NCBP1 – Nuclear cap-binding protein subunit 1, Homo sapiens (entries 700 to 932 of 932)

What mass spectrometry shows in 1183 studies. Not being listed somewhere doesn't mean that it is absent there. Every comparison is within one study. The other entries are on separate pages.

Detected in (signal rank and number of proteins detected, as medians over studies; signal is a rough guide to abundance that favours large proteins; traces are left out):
  left ventricle: rank 4500 of 6700 (2 studies, 4200 to 4800)

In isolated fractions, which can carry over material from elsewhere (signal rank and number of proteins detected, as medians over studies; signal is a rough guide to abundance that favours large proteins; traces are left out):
  RPE1 cells, chromatin: rank 150 of 4600 (1 study)
  Jurkat cells, extracellular vesicles: rank 220 of 3600 (1 study)
  pancreatic cancer cell lines, nucleus: rank 220 of 2800 (1 study)
  naive pluripotent stem cells, chromatin: rank 410 of 5600 (1 study)
  HEK293 cells, chromatin: rank 370 of 4500 (1 study)
  MDA-MB-231 cells, sheddome supernatant: rank 250 of 2100 (1 study)
  HEK293T cells, microsomes: rank 460 of 6400 (1 study)
  DiFi cells, extracellular nanoparticles: rank 220 of 1300 (1 study)
  KBM-7 cells, chromatin: rank 340 of 3200 (1 study)
  HCT116 cells, nucleus: rank 410 of 3100 (4 studies, 240 to 680)
  HT-1197 cells, amyloid fraction: rank 290 of 1500 (1 study)
  mammary epithelial cells, ribosomes: rank 250 of 880 (1 study)
  retina, lysis buffer extract: rank 560 of 4400 (1 study)
  U2OS cells, chromatin: rank 520 of 3600 (2 studies, 380 to 650)
  HEK293F cells, nucleus: rank 620 of 5100 (1 study)
  HAP1 cells, nucleus: rank 460 of 2400 (1 study)
  HEK293 cells, Sarkosyl-soluble fraction: rank 540 of 3300 (1 study)
  HEK293 cells, nucleoplasm: rank 610 of 4000 (1 study)
  U2OS cells, microtubule-enriched residue: rank 540 of 2800 (1 study)
  fibroblasts, nucleus: rank 850 of 6600 (1 study)
  BEAS-2B cells, nucleus: rank 630 of 3600 (1 study)
  fibroblasts, nucleus (Homo sapiens with Murine respirovirus): rank 900 of 6600 (1 study)
  Huh7 cells, nucleus: rank 720 of 4200 (1 study)
  HEK293F cells, sucrose cushion pellet: rank 500 of 2000 (1 study)
  SU-DHL-5 cells, chromatin: rank 650 of 3400 (1 study)
  HEK293 cells, polysome fractions 9-10: rank 600 of 2900 (1 study)
  iPSC-derived cortical neurons, insoluble fraction: rank 650 of 3200 (1 study)
  IMR-90 cells, insoluble fraction: rank 970 of 7300 (1 study)
  rhabdomyosarcoma cells, membranes: rank 820 of 4500 (1 study)
  BLaER1 cells, chromatin: rank 920 of 4800 (1 study)
  SHEP21N cells, membranes: rank 780 of 3200 (1 study)
  HEK293 cells, cytosol: rank 830 of 3500 (1 study)
  foreskin fibroblasts, nucleus: rank 940 of 4500 (1 study)
  MDA-MB-231 cells, nucleus: rank 990 of 4600 (1 study)
  U2OS cells, nucleus: rank 820 of 3100 (1 study)
  kidney organoids, cellular fraction: rank 970 of 4100 (1 study)
  retina, RIPA buffer extract: rank 1000 of 4600 (1 study)
  pancreatic cancer cell lines, culture medium: rank 1000 of 4100 (1 study)
  K562 cells, NP-40-soluble fraction: rank 1200 of 5400 (1 study)
  colorectal cancer cell lines, culture medium: rank 1100 of 4100 (1 study)
  neuroblastoma xenograft, plasma membrane: rank 1100 of 4500 (1 study)
  cancer-associated fibroblasts, culture medium: rank 1100 of 4100 (1 study)
  16HBE14o- cells, microvesicles: rank 1100 of 3800 (1 study)
  lung cancer cell lines, culture medium: rank 1200 of 4100 (1 study)
  NGP cells, plasma membrane: rank 1400 of 5500 (1 study)
  glioblastoma cells, mitochondria-associated membranes: rank 1700 of 7500 (1 study)
  PC-3 cells, membranes: rank 1300 of 4600 (1 study)
  metastatic melanoma tissue, extracellular vesicles: rank 1600 of 6000 (1 study)
  LS1034 cells, culture medium: rank 1600 of 5700 (1 study)
  A549 cells, early endosomes (Homo sapiens with Influenza A virus): rank 1900 of 7400 (1 study)

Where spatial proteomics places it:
  nucleus: U2OS cells, NCI-H1975 cells, NCI-H727 cells, Flp-In 293 cells, HEK293 cells, SGBS adipocytes, SGBS preadipocytes, THP-1 cells, HCT116 cells, CFBE41o- cells
  high-density nucleosol, including ribosome: HCC827 cells, MCF7 cells, NCI-H322 cells, U251 cells

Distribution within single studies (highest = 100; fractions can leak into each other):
  RKO cells 100, induced pluripotent stem cells 42, HT-29 cells 39
  RS4;11 cells cell surface 100, BEL-1 cells cell surface 61, REH cells cell surface 56, EBV B lymphoblastoid cells cell surface 43, down to SEM cells cell surface 24
  HL-60 cells 100, MM6 cells 96, RS4;11 cells 83, MV4-11 cells 75, down to SET-2 cells 35
  A375 cells 100, G-361 cells 97, RPMI-7951 cells 96, SK-MEL-3 cells 54, down to SK-MEL-1 cells 43
  SU.86.86 cells 100, KYSE-270 cells 93, COR-L24 cells 69, TT cells 47
  embryonic stem cells 100, 2102Ep cells 94, foreskin fibroblasts 29
  induced pluripotent stem cells 100, iPSC-derived endothelial cells 31, HUVEC 29
  pelvis 100, vertebra 54, skull 41
  stromal vascular fraction 100, white adipose tissue 29, adipocytes 28
  SNU-387 cells 100, HuH-6 cells 95, HuH-1 cells 82, HepG2 cells 71, down to HLF cells 49
  SK-MEL-2 cells 100, BLM cells 90, Jurkat cells 85, NCI-H1975 cells 78, down to A431 cells 41
  MIA PaCa-2 cells 100, HPAC cells 95, AsPC-1 cells 67, Panc 10.05 cells 46, down to PANC-1 cells 40
  SNU-387 cells 100, Huh-6 cells 95, HuH-1 cells 82, PH5CM-LTb1 cells 75, down to HLF cells 48
  fractions of HEK293T cells: microsomes 100, whole 62, REEP5-positive ER membrane vesicles 41
  fractions of HEK293T cells: microsomes 100, whole 51, SEC61b-positive ER membrane vesicles 32

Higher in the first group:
  actinomycin D + nutlin-3a vs untreated — human A549 lung carcinoma cells (lysate) — 2.8x (n=3)
  triple-negative breast tumor vs matched adjacent non-tumor tissue — surgically resected breast tissue from patients with triple-negative breast cancer — 2.2x (n=9)
  development group (neonates and infants) vs children and adults — brain microvessels isolated from post-mortem human cortex — 2.7x (n=10)
  colorectal cancer tumor vs adjacent normal tissue — colon tissue from colorectal cancer patients — 1.5x (n=45)
  colorectal adenocarcinoma vs matched benign colonic mucosa — colorectal adenocarcinoma tissue of colorectal cancer patients vs colonic mucosa of colorectal cancer patients — 1.8x (n=15)
  5 µM FRB44 vs untreated — patient-derived GNS166 glioma stem cells cultured as adherent neural stem cell cultures — 1.5x (n=4)
  cysteine-free medium vs complete medium (24 h) — human HEK293T cells — 1.5x (n=4)
  MG132 vs DMSO in cysteine-free medium — human HEK293T cells — 2.1x (n=4)
  HNF4A DNA-binding domain deletion vs wild type, at day 9 — hepatic progenitor cells (day 9 of differentiation) derived from human embryonic stem cells — 1.7x (n=4)
  iPSC 201B7 vs parental dermal fibroblasts — human induced pluripotent stem cells 201B7 vs human dermal fibroblasts HDF1388 in culture — 2.8x (n=3)
  JC polyomavirus infection (day 28) vs mock infection — small extracellular vesicles from the supernatant of human iPSC-derived astrocytes — quantified only in JCPyV D28 (n=4)
  HSV-1 (MOI 1, 5 days) vs mock infection — human iPSC-derived (KOLF2.1J) neurons differentiated for 21 days — 1.6x (n=3)
  hepatocellular carcinoma tumor vs adjacent non-tumor tissue — liver tissue from patients with hepatocellular carcinoma — 2.7x (n=124)
  hepatocellular carcinoma tumor vs matched adjacent non-tumor tissue — liver tissue of hepatocellular carcinoma patients — 1.8x (n=8)
  lymphocyte-rich hepatocellular carcinoma vs adjacent normal tissue — formalin-fixed paraffin-embedded liver tissue from patients with hepatocellular carcinoma — 1.9x (n=13)
  large cell neuroendocrine carcinoma vs adenocarcinoma — early-stage non-small cell lung cancer tumours — 1.6x (n=10)
  Plasmax vs DMEM culture medium — human MDA-MB-231BR breast cancer cells — quantified only in Plasmax (n=3)
  100 nM crenolanib vs DMSO control — extracellular vesicles secreted by human MOLM-14 acute myeloid leukemia cells — 1.4x (n=3)
  acinar cell carcinoma vs normal — formalin-fixed paraffin-embedded pancreas tissue from people — 5.2x (n=9)
  pancreatoblastoma vs normal — formalin-fixed paraffin-embedded pancreas tissue from people — 4.4x (n=9)
  pancreatic ductal adenocarcinoma vs normal — formalin-fixed paraffin-embedded pancreas tissue from people — 2x (n=9)
  48 h after enzymatic dissociation vs undissociated monolayer — human induced pluripotent stem cell-derived retinal pigment epithelium monolayers — 1.4x (n=3)
  2 days after wounding vs 1 day after wounding — full-thickness skin biopsies from leg wounds of healthy older adults — 1.8x (n=14)
  7 days after wounding vs 1 day after wounding — full-thickness skin biopsies from leg wounds of healthy older adults — 1.6x (n=14)
  periprosthetic joint infection vs non-infectious arthroplasty failure — sonicate fluid from arthroplasty components removed at revision surgery from people — 2.2x (n=24)

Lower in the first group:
  22Rv1 prostate cancer cells vs benign RWPE-1 cells, both in MEM — human 22Rv1 prostate cancer cells vs human RWPE-1 benign prostate epithelial cells — 1.6x (n=3)
  EBV infection (4 days) vs uninfected — primary B cells isolated from human peripheral blood and cultured — 1.5x (n=3)
  EBV infection (7 days) vs uninfected — primary B cells isolated from human peripheral blood and cultured — 1.5x (n=3)
  EBV infection (14 days) vs uninfected — primary B cells isolated from human peripheral blood and cultured — 1.6x (n=3)
  EBV infection (28 days) vs uninfected — primary B cells isolated from human peripheral blood and cultured — 1.5x (n=3)
  simulated microgravity vs gravity control, 28 days of osteogenic differentiation — human bone marrow stromal cells expanded in culture and differentiated toward osteoblasts — 17x (n=3)
  conversion into adipocyte-like cells vs non-converted fibroblasts — normal human dermal fibroblasts cultured in vitro — 1.9x (n=6)
  90 days of differentiation vs undifferentiated stem cells — human neocortex-derived neuroepithelial stem cell cultures — 1.6x (n=3)
  3D bioreactor vs 2D plate culture, supermeres — conditioned medium of human DiFi colorectal cancer cells — quantified only in Supermere 2D (n=3)
  CSC-enriched spheroids in serum-free 3D culture vs adherent parental cells in serum-containing medium — human HCT116 colorectal cancer cells — 1.5x (n=3)
  day 12 of hepatogenic differentiation vs day 0 undifferentiated — human induced pluripotent stem cells undergoing hepatogenic differentiation — 2.1x (n=4)
  day 12 of HC3X differentiation vs day 0 undifferentiated — human induced pluripotent stem cells undergoing hepatogenic differentiation — 2.9x (n=4)
  day 20 of HC3X differentiation vs day 0 undifferentiated — human induced pluripotent stem cells undergoing hepatogenic differentiation — 3.1x (n=4)
  25 µM mitragynine (24 h) vs DMSO vehicle — human HT-29 colorectal adenocarcinoma cells — 1.5x (n=5)
  50 µM mitragynine (24 h) vs DMSO vehicle — human HT-29 colorectal adenocarcinoma cells — 1.7x (n=5)
  ionizing radiation-induced senescence vs proliferating cells — human hTERT RPE-1 retinal pigment epithelial cells — 2.4x (n=4)
  day 7 vs day 0 of differentiation — human imBMEP-A immortalized bone marrow erythroid progenitor cells — 1.7x (n=8)
  serum starvation (0.01% FBS, 1 day) vs complete medium — proliferative early-passage human IMR90 lung fibroblasts — 1.5x (n=3)
  induced hepatocytes vs iPSCs, both control — induced hepatocytes differentiated from human iPSCs in culture vs human induced pluripotent stem cells — 1.5x (n=5)
  day 40 neurons vs undifferentiated iPSCs — human iPSC-derived NGN2-induced glial-free excitatory neurons (igNeurons) differentiated from iPSCs — 3.1x (n=3)
  day 14 of neuronal induction vs undifferentiated iPSCs — human iPSC-derived cells carrying doxycycline-inducible NGN2, cultured feeder-free — 1.5x (n=3)
  day 60 vs day 5 of maturation, wild type — human iPSC-derived cardiomyocytes — 3.1x (n=3)
  day 60 vs day 5 of maturation, cTnC D65A mutant — human iPSC-derived cardiomyocytes — 2.2x (n=3)
  iPSC-derived endothelial cells (day 21) vs undifferentiated iPSCs — human iPSC-derived endothelial cells vs human induced pluripotent stem cells — 2.6x (n=3)
  day 11 of differentiation vs day 0 iPSCs — human Ff-I01 iPSCs differentiated into hepatocyte-like cells in 2D culture — 1.5x (n=3)
  day 13 of differentiation vs day 0 iPSCs — human Ff-I01 iPSCs differentiated into hepatocyte-like cells in 2D culture — 1.8x (n=3)
  day 17 of differentiation vs day 0 iPSCs — human Ff-I01 iPSCs differentiated into hepatocyte-like cells in 2D culture — 1.7x (n=2)
  day 21 of differentiation vs day 0 iPSCs — human Ff-I01 iPSCs differentiated into hepatocyte-like cells in 2D culture — 2.4x (n=3)
  apical-out suspension culture vs Matrigel culture, both in differentiation medium for 6 days — human jejunal enteroids derived from adult stem cells — 1.7x (n=4)
  MYLIP knockdown vs non-targeting control — lysosomes isolated by Lyso-IP from human K562 CRISPRi cells (total lysosomal extract) — 1.4x (n=3)
  ATP6V1E1 knockdown vs non-targeting control — lysosomes isolated by Lyso-IP from human K562 CRISPRi cells (total lysosomal extract) — 2.4x (n=3)
  differentiation day 4 (96 h) vs proliferating myoblasts (day -1) — immortalized human KM155C25 skeletal muscle satellite cells — 1.3x (n=3)
  LNCaP prostate cancer cells vs benign RWPE-1 cells, both in MEM — human LNCaP prostate cancer cells vs human RWPE-1 benign prostate epithelial cells — 1.5x (n=3)
  10 nM R1881 vs ethanol vehicle — human LNCaP cells grown in charcoal-stripped serum medium — 1.6x (n=3)
  M2 macrophages vs monocytes — monocyte-derived myeloid cells from healthy human blood donors vs monocytes from healthy human blood donors — 1.8x (n=3)
  palbociclib (7 days) vs DMSO, in serum-containing medium — human MDA-MB-231 breast cancer cells — 1.9x (n=2)
  palbociclib (7 days) vs DMSO, serum-free medium for the last 24 h — human MDA-MB-231 breast cancer cells — 1.6x (n=3)
  day 10 vs day 1 of differentiation, with IGF1 — primary human myotubes differentiated in culture from skeletal muscle myoblasts in serum-free medium — 1.5x (n=4)
  day 59 duct-like organoids vs day 13 pancreatic progenitors — pancreatic cells differentiated in vitro from human embryonic stem cell line HUES8 — 1.6x (n=3)
  PC3 prostate cancer cells vs benign RWPE-1 cells, both in MEM — human PC3 prostate cancer cells vs human RWPE-1 benign prostate epithelial cells — 3x (n=3)
  day 8 vs day 0 of neuronal induction, 2D culture — human ReNcell neural stem cells differentiated into neurons — 1.5x (n=2)
  day 18 vs day 0 of neuronal induction, 2D culture — human ReNcell neural stem cells differentiated into neurons — 1.7x (n=2)
  FB23-2 (8 µM, 24 h) vs DMSO — patient-derived SU-DIPGXIII diffuse midline glioma cells — 1.6x (n=3)
  aging vs control — human WI-38 fibroblast cells — 2x

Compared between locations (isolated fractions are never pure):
  embryonal carcinoma cells vs foreskin fibroblasts — Homo sapiens — 2.9x higher (n=3)
  primary adipocytes vs stromal vascular fraction — Homo sapiens — 3.4x lower (n=7)
  blood outgrowth endothelial cells vs umbilical vein endothelial cells, both untreated — Homo sapiens — 1.5x lower (n=3)
  cancer-associated fibroblasts vs cancer cell lines — Homo sapiens — 1.9x lower (n=3)
  nucleus vs cytosol, resting cells — Homo sapiens CD4+ T cells — 3.9x higher (n=3)
  isolated cerebral vessels vs bulk cortical tissue — cortical brain tissue of healthy adult humans — 2.4x higher (n=4)
  nucleus vs cytoplasm in mock-infected cells — Homo sapiens cultured cells — 18x higher (n=4)
  supermeres vs extracellular vesicle pellet, 2D culture — conditioned medium of human DiFi colorectal cancer cells — 2.5x lower (n=3)
  supermeres vs extracellular vesicle pellet, 3D culture — conditioned medium of human DiFi colorectal cancer cells — quantified only in EV pellet 3D (n=3)
  embryonic stem cells vs foreskin fibroblasts — Homo sapiens — 3x higher (n=3)
  foreskin fibroblasts vs H9 embryonic stem cells — Homo sapiens — 1.6x lower (n=3)
  foreskin fibroblasts vs HS980 embryonic stem cells — Homo sapiens — 1.6x lower (n=3)
  nuclear vs cytoplasmic fraction, mock-infected — Homo sapiens foreskin fibroblasts — 6.1x higher (n=3)
  nuclear fraction vs cytoplasmic fraction — Homo sapiens HEK293F cells — 5.4x higher (n=4)
  microsomes vs cell lysate — human HEK293T cells expressing cleavable epitope-tagged REEP5 — 1.6x higher (n=3)
  microsomes vs cell lysate — human HEK293T cells expressing cleavable epitope-tagged SEC61b — 1.9x higher (n=3)
  Huh-7 Lunet hepatoma cells vs HEK293 cells — Homo sapiens — 1.6x lower (n=4)
  HUVECs vs iPSCs — Homo sapiens — 3x lower (n=3)
  neurites vs somata, wild-type ZNF804A — Homo sapiens iPSC-derived cortical neurons — 2.1x lower (n=5)
  CD44-negative GLAST-negative oligodendrocyte-like cells vs CD44-positive GLAST-positive astrocyte-like cells — sorted cells of the IDH1-mutant astrocytoma-derived line LGG275 after growth factor withdrawal — 1.9x higher (n=3)
  liver sinusoidal endothelial cells vs hepatocytes — Homo sapiens — 2x higher (n=3)
  MoVes vs small EVs — extracellular vesicles from human MDA-MB-231 breast cancer cells — 1.5x lower (n=3)
  nucleus vs whole cell input — human neural stem cells — 1.8x higher (n=4)
  nucleus vs cytosol — human neural stem cells — 1.7x higher (n=4)
  RKO cells vs iPSCs — Homo sapiens — 2.3x higher (n=3)
  skull vs pelvis — Homo sapiens — 2.5x lower (n=15)
  whole adipose tissue vs stromal vascular fraction — Homo sapiens — 3.2x lower (n=7)

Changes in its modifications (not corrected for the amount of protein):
  S22 phosphorylation (Q09161): hypoxia and glucose deprivation vs normoxia and glucose-replete — human 5637 bladder cancer cells — 3.7x lower (n=3)
  S22 phosphorylation (Q09161): 30 min anti-IgM stimulation vs unstimulated, both with DMSO solvent — human BL-2 Burkitt lymphoma cells — 3.5x higher (n=2)
  S22 phosphorylation (Q09161): 10% serum (10 min) vs untreated — human BT-474 cells — 2.6x higher (n=4)
  S22 phosphorylation (Q09161): 10% serum (10 min) vs untreated — human DLD-1 cells — 2.5x higher (n=4)
  S22 phosphorylation (Q09161): MRTX1257 (24 h) vs DMSO — human NCI-H358 lung cancer cells — 2.5x lower (n=4)
  S22 phosphorylation (Q09161): 10% serum (10 min) vs untreated — human HaCaT cells — 4.1x higher (n=4)
  S22 phosphorylation (Q09161): Salmonella infection (30 min) vs uninfected — human HCT116 cells — 1.5x higher (n=3)
  S22 phosphorylation (Q09161): Salmonella infection for 2 h vs 30 min — human HCT116 cells — 2.5x lower (n=3)
  S22 phosphorylation (Q09161): monkeypox virus infection (24 h) vs mock — human foreskin fibroblast HFF-1 cells — 1.9x higher (n=5)
  S22 phosphorylation (Q09161): cardiac progenitor cell EVs (30 min) vs PBS — human HMEC-1 microvascular endothelial cells — 2x higher (n=3)
  S22 phosphorylation (Q09161): calcium ionophore-derived EVs (30 min) vs PBS — human HMEC-1 microvascular endothelial cells — 1.9x higher (n=3)
  S22 phosphorylation (Q09161): activation for 15 min vs unstimulated — human Jurkat T cells — 5.8x higher (n=3)
  S22 phosphorylation (Q09161): activation for 6 h vs unstimulated — human Jurkat T cells — 5.6x higher (n=3)
  S22 phosphorylation (Q09161): activation for 18 h vs unstimulated — human Jurkat T cells — 5.3x higher (n=3)
  S22 phosphorylation (Q09161): FGF4 (1 h) vs untreated — human MCF-7 breast cancer cells — 11x higher (n=3)
  S22 phosphorylation (Q09161): EGF 5 nM (10 min) vs unstimulated in parental cells — human MCF7 breast cancer cells — 13x higher (n=3)
  S22 phosphorylation (Q09161): EGF 5 nM (10 min) vs unstimulated in TAMR cells — human MCF7 breast cancer cells — 11x higher (n=3)
  S22 phosphorylation (Q09161): MRTX1257 (24 h) vs DMSO — human MIA PaCa-2 pancreatic cancer cells — 2.2x lower (n=4)
  S22 phosphorylation (Q09161): brigatinib (2.5 µM, 24 h) vs untreated — human OVCAR-8 ovarian cancer cells — 3.8x lower (n=3)
  S22 phosphorylation (Q09161): vvDD-IL2 vaccinia virus infection vs mock — human PANC-1 pancreatic carcinoma cells — 3x higher (n=4)
  S22 phosphorylation (Q09161): copanlisib (24 h) vs vehicle control (24 h) — human pancreatic ductal adenocarcinoma cells — 1.7x higher (n=3)
  S22 phosphorylation (Q09161): 2 µM rosiglitazone vs solvent control — differentiated human SGBS adipocytes at day 12 — 2.3x lower (n=4)
  S22 phosphorylation (Q09161): trametinib plus gefitinib pretreatment vs no inhibitor, both stimulated with NGF for 45 min — human SH-SY5Y neuroblastoma cells stably expressing TrkA — 7.1x lower (n=3)
  S22 phosphorylation (Q09161): BDNF for 10 min vs unstimulated — human SH-SY5Y neuroblastoma cells stably expressing TrkB — 2.5x higher (n=3)
  S22 phosphorylation (Q09161): BDNF for 45 min vs unstimulated — human SH-SY5Y neuroblastoma cells stably expressing TrkB — 3.6x higher (n=3)
  S22 phosphorylation (Q09161): trametinib pretreatment vs no inhibitor, both stimulated with BDNF for 45 min — human SH-SY5Y neuroblastoma cells stably expressing TrkB — 8.2x lower (n=3)
  S22 phosphorylation (Q09161): trametinib plus gefitinib pretreatment vs no inhibitor, both stimulated with BDNF for 45 min — human SH-SY5Y neuroblastoma cells stably expressing TrkB — 9.3x lower (n=3)
  S22 phosphorylation (Q09161): 1Ins analog (10 nM, 15 min) vs unstimulated — human SH-SY5Y neuroblastoma cells, serum-starved for 4 h — 1.5x higher (n=6)
  S22 phosphorylation (Q09161): SCF (8 min) vs untreated — human skin-derived mast cells cultured from skin — 5.4x higher (n=3)
  S22 phosphorylation (Q09161): SCF (30 min) vs untreated — human skin-derived mast cells cultured from skin — 7.8x higher (n=3)
  S22 phosphorylation (Q09161): SCF (8 min) vs untreated — human skin-derived mast cells cultured from foreskin tissue — 8.2x higher (n=3)
  S22 phosphorylation (Q09161): SCF (30 min) vs untreated — human skin-derived mast cells cultured from foreskin tissue — 7.8x higher (n=3)
  S22 phosphorylation (Q09161): MRTX1257 (24 h) vs DMSO — human SW837 colorectal cancer cells — 3x lower (n=4)
  S22 phosphorylation (Q09161): hypoxia and glucose deprivation vs normoxia and glucose-replete — human T24 bladder cancer cells — 2.7x lower (n=3)
  S22 phosphorylation (Q09161): ionizing irradiation vs untreated, urea lysis — human U2OS osteosarcoma cells — 2.1x higher (n=3)
  S22 phosphorylation (Q09161): trametinib (1 µM, 2 h) vs DMSO — human WM239a melanoma cells stably expressing BRAF V600E — 5.4x lower (n=4)
  S674 phosphorylation (Q09161): 4 days vs 0 min of differentiation — human pluripotent stem cells differentiating into cerebral organoids — 1.4x higher (n=4)
  S674 phosphorylation (Q09161): 8 days vs 0 min of differentiation — human pluripotent stem cells differentiating into cerebral organoids — 1.3x higher (n=4)
  S680 phosphorylation (Q09161): 4 days vs 0 min of differentiation — human pluripotent stem cells differentiating into cerebral organoids — 1.5x higher (n=4)
  S7 phosphorylation (Q09161): 30 min anti-IgM stimulation vs unstimulated, both with DMSO solvent — human BL-2 Burkitt lymphoma cells — 1.8x higher (n=2)
  S7 phosphorylation (Q09161): MRTX1257 (24 h) vs DMSO — human NCI-H358 lung cancer cells — 2.8x lower (n=4)
  S7 phosphorylation (Q09161): MRTX1257 (72 h) vs DMSO — human NCI-H358 lung cancer cells — 1.6x lower (n=4)
  S7 phosphorylation (Q09161): monkeypox virus infection (24 h) vs mock — human foreskin fibroblast HFF-1 cells — quantified only in MPXV 24 h (n=5)
  S7 phosphorylation (Q09161): activation for 15 min vs unstimulated — human Jurkat T cells — 3.5x higher (n=3)
  S7 phosphorylation (Q09161): activation for 6 h vs unstimulated — human Jurkat T cells — 2.8x higher (n=3)
  S7 phosphorylation (Q09161): activation for 18 h vs unstimulated — human Jurkat T cells — 2.1x higher (n=3)
  S7 phosphorylation (Q09161): MRTX1257 (24 h) vs DMSO — human MIA PaCa-2 pancreatic cancer cells — 1.5x lower (n=4)
  S7 phosphorylation (Q09161): vvDD-IL2 vaccinia virus infection vs mock — human PANC-1 pancreatic carcinoma cells — 2x higher (n=4)
  S7 phosphorylation (Q09161): lipid-tethered Siglec-9 glycopolypeptide vs vehicle, both with LPS for 5 min — CMAS knockout THP-1 macrophages stimulated with LPS — 1.7x higher (n=3)
  T21 phosphorylation (Q09161): 30 min anti-IgM stimulation vs unstimulated, both with DMSO solvent — human BL-2 Burkitt lymphoma cells — 2.6x higher (n=2)
  T21 phosphorylation (Q09161): 10% serum (10 min) vs untreated — human BT-474 cells — 3.3x higher (n=4)
  T21 phosphorylation (Q09161): 10% serum (10 min) vs untreated — human HaCaT cells — 6x higher (n=4)
  T21 phosphorylation (Q09161): Salmonella infection for 2 h vs 30 min — human HCT116 cells — 2.2x lower (n=3)
  T21 phosphorylation (Q09161): monkeypox virus infection (12 h) vs mock — human foreskin fibroblast HFF-1 cells — 2.6x higher (n=5)
  T21 phosphorylation (Q09161): monkeypox virus infection (24 h) vs mock — human foreskin fibroblast HFF-1 cells — 2.7x higher (n=5)
  T21 phosphorylation (Q09161): cardiac progenitor cell EVs (30 min) vs PBS — human HMEC-1 microvascular endothelial cells — 4x higher (n=3)
  T21 phosphorylation (Q09161): activation for 18 h vs unstimulated — human Jurkat T cells — 4.3x higher (n=3)
  T21 phosphorylation (Q09161): FGF4 (1 h) vs untreated — human MCF-7 breast cancer cells — 5.5x higher (n=3)
  T21 phosphorylation (Q09161): vvDD-IL2 vaccinia virus infection vs mock — human PANC-1 pancreatic carcinoma cells — 2.7x higher (n=4)
  T21 phosphorylation (Q09161): copanlisib (24 h) vs vehicle control (24 h) — human pancreatic ductal adenocarcinoma cells — 1.5x higher (n=3)
  T21 phosphorylation (Q09161): 2 µM rosiglitazone vs solvent control — differentiated human SGBS adipocytes at day 12 — 3.4x lower (n=4)
  T21 phosphorylation (Q09161): trametinib pretreatment vs no inhibitor, both stimulated with NGF for 45 min — human SH-SY5Y neuroblastoma cells stably expressing TrkA — 6.9x lower (n=3)
  T21 phosphorylation (Q09161): trametinib plus gefitinib pretreatment vs no inhibitor, both stimulated with NGF for 45 min — human SH-SY5Y neuroblastoma cells stably expressing TrkA — 7.8x lower (n=3)
  T21 phosphorylation (Q09161): trametinib pretreatment vs no inhibitor, both stimulated with BDNF for 45 min — human SH-SY5Y neuroblastoma cells stably expressing TrkB — 9.9x lower (n=3)
  T21 phosphorylation (Q09161): trametinib plus gefitinib pretreatment vs no inhibitor, both stimulated with BDNF for 45 min — human SH-SY5Y neuroblastoma cells stably expressing TrkB — 10x lower (n=3)
  T21 phosphorylation (Q09161): ionizing irradiation vs untreated, urea lysis — human U2OS osteosarcoma cells — 2.2x higher (n=3)
  T21 phosphorylation (Q09161): trametinib (1 µM, 2 h) vs DMSO — human WM239a melanoma cells stably expressing BRAF V600E — 4.1x lower (n=4)
  T21 phosphorylation (Q09161): 100 nM trametinib (2 h) vs DMSO — human WM239a melanoma cells stably transfected with empty vector — 5x lower (n=4)
  T27 phosphorylation (Q09161): brigatinib (2.5 µM, 24 h) vs untreated — human OVCAR-8 ovarian cancer cells — 3.7x lower (n=3)